# EXOSC3 Ribosomal RNA-processing protein 40, Sus scrofa

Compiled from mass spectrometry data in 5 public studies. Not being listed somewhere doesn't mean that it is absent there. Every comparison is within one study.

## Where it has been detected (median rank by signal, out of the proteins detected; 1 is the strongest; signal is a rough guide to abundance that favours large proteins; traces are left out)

- pancreatic ductal organoids — no. 2500 of 8300 (1 study)
- peripheral blood mononuclear cells — no. 1900 of 2800 (1 study)
- liver — no. 3400 of 5600 (1 study)
- pancreas — no. 3800 of 6900 (1 study)
- lung — no. 3700 of 6100 (1 study)